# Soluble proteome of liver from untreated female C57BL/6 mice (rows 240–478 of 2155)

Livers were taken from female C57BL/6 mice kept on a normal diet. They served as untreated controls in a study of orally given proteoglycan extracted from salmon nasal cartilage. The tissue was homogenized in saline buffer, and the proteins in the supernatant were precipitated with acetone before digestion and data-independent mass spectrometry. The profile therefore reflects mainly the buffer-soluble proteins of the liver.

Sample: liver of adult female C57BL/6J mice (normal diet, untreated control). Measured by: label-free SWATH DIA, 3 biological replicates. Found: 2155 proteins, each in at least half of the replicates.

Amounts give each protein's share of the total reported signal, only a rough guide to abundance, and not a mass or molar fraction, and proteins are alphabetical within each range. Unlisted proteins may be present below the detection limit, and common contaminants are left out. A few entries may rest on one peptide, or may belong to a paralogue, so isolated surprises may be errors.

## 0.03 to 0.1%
  Acot13
  Acp5
  Acy1
  Akr1c6
  Alyref
  Ank3
  Anp32a
  Anp32b
  Arf1
  Arpc5
  Atp5f1a
  Atp5if1
  B2m
  Blvrb
  Bpnt1
  Btf3l4
  Cbs
  Cct8
  Chchd2
  Ckb
  Clta
  Cltb
  Cndp2
  Cpne3
  Cpped1
  Cpq
  Cstb
  Ctss
  Ctsz
  Cyb5a
  Dars1
  Ddah1
  Dnpep
  Dpysl4
  Dtd2
  Ech1
  Ecpas
  Edf1
  Eef1b
  Eif4b
  Elane
  Esd
  Fabp2
  Fabp5
  Fahd1
  Fam136a
  Fh
  Fkbp1a
  Fkbp2
  Ftl2
  Glrx
  Glud1
  Gm2a
  Gsr
  Gss
  Gsto1
  H1-0
  H1-2
  H2ac20/Hist2h2aa1
  Hars1
  Hdgf
  Hexb
  Hmgb1
  Hmgcl
  Hmgn5
  Hnrnpab
  Hnrnpd
  Hnrnpk
  Hoga1
  Hp
  Hprt1
  Impa1
  Isoc2a
  Kng1
  Krt18
  Krt8
  Lamp2
  Lasp1
  Lsm3
  Lsm7
  Man2b1
  Mbl2
  Mcfd2
  Mettl26
  Mydgf
  Nadk2
  Naga
  Ndufs6
  Ndufv2
  Nit1
  Nit2
  Npm1
  Nsfl1c
  Nucks1
  Oat
  Otc
  P4hb
  Pabpc1
  Pafah1b2
  Pcbd2
  Pdxk
  Pecr
  Pfkfb1
  Pgam1
  Pgm1
  Pmm2
  Ppm1a
  Prps1
  Psma3
  Psma6
  Psmb1
  Psmb3
  Psmb6
  Psmb7
  Psmb9
  Pygl
  Qprt
  Rac1
  Rad23b
  Rai2
  Rap1b
  Rbp4
  Rhoa
  Rpl22
  Rps12
  Rps20
  Sar1b
  Sars1
  Selenbp2
  Sephs2
  Serbp1
  Set
  Sfn
  Sh3bgrl
  Skp1
  Snrpe
  Snrpn
  Srsf3
  Stard5
  Sumo2
  Timm13
  Timm8a1
  Timm8b
  Tkfc
  Tmprss13
  Tpk1
  Tpm1
  Tpm4
  Uqcrb
  Vcp
  Ybx1
  Ywhaz

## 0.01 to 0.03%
  Acadm
  Acot4
  Acta1
  Acyp1
  Agmat
  Akr1a1
  Akr1e2
  Ambp
  Apeh
  Arhgdib
  Arsb
  Ass1
  Banf1
  Cdc42
  Cnbp
  Coa6
  Creld2
  Cryz
  Csad
  Ctsh
  Dcxr
  Dhrs11
  Echdc2
  Eef2
  Egfr
  Eif2s1
  Eif2s3x
  Eif4h
  Elob
  FRRS1
  Gfer
  Glb1
  Gnpda1
  Gns
  Gpx4
  Hmbs
  Hmgcs2
  Idi1
  Impdh2
  Ldha
  Lgals1
  Lgals3bp
  Lsm4
  Lsm8
  Mesd
  Mpst
  Msn
  Myh9
  Myl6
  Pdap1
  Pdcd5
  Pgm5
  Pir
  Pkm
  Ppif
  Pts
  Rab14
  Rab1a
  Rab35
  Ranbp1
  Rbmxl1
  Rbp1
  Rbpms
  Rps10
  Rps19
  Rps3
  Rps3a
  Rps7
  Rrbp1
  Sarnp
  Sell
  Septin11
  Serpina1b
  Serpinc1
  Snrnp70
  Stard10
  Sub1
  Suclg2
  Tra2b
  Tufm
  Txnl1
  Txnrd1
  Txnrd2
  Upb1
  Uqcrfs1
  Urod
  Vcl